**Rattus norvegicus Itgad, Integrin alpha-D**

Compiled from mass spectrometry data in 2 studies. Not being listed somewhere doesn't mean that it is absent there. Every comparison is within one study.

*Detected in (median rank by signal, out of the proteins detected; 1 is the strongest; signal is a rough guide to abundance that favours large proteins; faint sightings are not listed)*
NR8383 cells — #290 of 1200 (1 study)
spleen — #550 of 2600 (1 study)

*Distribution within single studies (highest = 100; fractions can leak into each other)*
spleen 100